## A0A3Q7EST9, Carboxypeptidase in Solanum lycopersicum

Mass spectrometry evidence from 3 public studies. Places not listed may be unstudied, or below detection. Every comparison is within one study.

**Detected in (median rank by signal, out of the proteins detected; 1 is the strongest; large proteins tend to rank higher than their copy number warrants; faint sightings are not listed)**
- leaf: no. 800 of 2100 (1 study)
- stamen: no. 890 of 2100 (1 study)

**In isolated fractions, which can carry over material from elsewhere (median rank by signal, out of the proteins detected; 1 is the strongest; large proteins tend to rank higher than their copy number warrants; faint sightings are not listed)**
- leaf, apoplast: no. 80 of 520 (1 study)